Title: SHTN1 Shootin 1 in Chlorocebus sabaeus [A0A0D9QXQ0]

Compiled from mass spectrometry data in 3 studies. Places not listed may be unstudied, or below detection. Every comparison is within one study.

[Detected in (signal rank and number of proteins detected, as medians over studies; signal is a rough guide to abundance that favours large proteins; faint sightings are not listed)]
* Vero E6 cells (Chlorocebus sabaeus with Severe acute respiratory syndrome coronavirus 2) — no. 2300 of 5300 (2 studies, 1800 to 2700)
* Vero E6 cells — no. 2800 of 6100 (1 study)
* COS-7 cells — no. 5200 of 7900 (1 study)